Adipocyte enhancer-binding protein 1 (Aebp1), Rattus norvegicus

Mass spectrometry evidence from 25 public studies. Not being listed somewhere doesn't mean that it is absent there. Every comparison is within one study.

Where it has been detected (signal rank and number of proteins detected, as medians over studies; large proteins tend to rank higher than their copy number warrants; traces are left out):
periodontal ligament	no. 100 of 600 (1 study)
biotube graft	no. 290 of 1600 (1 study)
cerebrospinal fluid	no. 320 of 730 (2 studies, 200 to 430)
skin	no. 470 of 780 (1 study)
cochlea	no. 880 of 2000 (1 study)
lung	no. 1600 of 5100 (3 studies, 1500 to 2900)
kidney	no. 1600 of 5100 (5 studies, 1300 to 3200)
skeletal muscle	no. 1400 of 3400 (1 study)
bone marrow mesenchymal stromal cells	no. 2100 of 7300 (1 study)
cardiomyocyte-neuron co-culture	no. 1300 of 2500 (1 study)
primitive heart tube	no. 2700 of 7100 (1 study)
cultured neuronal cells	no. 2700 of 6300 (1 study)
neurointermediate lobe of pituitary	no. 3100 of 7400 (2 studies, 2500 to 3700)
left atrium	no. 3500 of 5600 (1 study)
trigeminal ganglion	no. 3300 of 4800 (1 study)
testis	no. 3600 of 5600 (1 study)
right atrium	no. 3600 of 5700 (1 study)
heart primordium	no. 4300 of 7200 (1 study)
glomerulus	no. 4000 of 6200 (1 study)

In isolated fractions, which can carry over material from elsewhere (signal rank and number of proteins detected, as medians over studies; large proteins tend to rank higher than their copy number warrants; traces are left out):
cultured neuronal cells, culture medium	no. 210 of 2900 (1 study)
PC12 cells, culture medium	no. 200 of 1600 (2 studies, 120 to 280)

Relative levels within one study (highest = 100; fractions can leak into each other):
lung 100, skeletal muscle 100, kidney 96, testis 28

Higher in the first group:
NHE6 knockout vs wild type — hippocampus of young (1.5-month-old) male rats — 1.4x (n=7)

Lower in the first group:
3 days of differentiation vs undifferentiated myoblasts — membrane-enriched fraction of rat L6 myoblast cell line differentiated into myotubes — 1.7x (n=3)
7-day myotubes vs undifferentiated myoblasts — membrane-enriched fraction of rat L6 myoblast cell line differentiated into myotubes — 2.3x (n=3)

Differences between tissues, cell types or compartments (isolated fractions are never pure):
left atrium vs left ventricle — heart tissue of rats — 2.2x higher (n=3)
testis vs kidney — Rattus norvegicus — 3.1x lower (n=4)